## N-acylethanolamines and N-acylglycines in fasting plasma of lean healthy adults

A targeted LC-MS/MS panel in positive ion mode measured endocannabinoid-related lipids in fasting EDTA plasma. The samples came from lean, healthy adult volunteers of both sexes. N-acylethanolamines such as anandamide (NAE 20:4) and oleoylethanolamide (NAE 18:1) are fatty acid amides that signal through cannabinoid and related receptors. The N-acylglycines are a related family of lipids.

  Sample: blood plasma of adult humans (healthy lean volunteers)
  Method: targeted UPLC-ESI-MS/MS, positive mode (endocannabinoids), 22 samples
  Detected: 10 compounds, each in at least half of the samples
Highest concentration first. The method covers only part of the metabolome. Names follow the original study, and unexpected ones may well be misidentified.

| name | detected in |
| --- | --- |
| NAGly 18:1 | 22/22 |
| NAE 18:0 | 22/22 |
| NAE 18:2 | 22/22 |
| NAE 18:1 | 22/22 |
| NAE 20:4 | 22/22 |
| NAE 22:6 | 22/22 |
| NAE 22:4 | 22/22 |
| NAGly 20:4 | 22/22 |
| NAE 18:3 | 22/22 |
| NAE 20:3 | 21/22 |

Ethanolamides of stearic, linoleic and oleic acid are among the most abundant species, along with N-oleoyl glycine. Anandamide and the DHA-derived ethanolamide (NAE 22:6) are present at intermediate levels.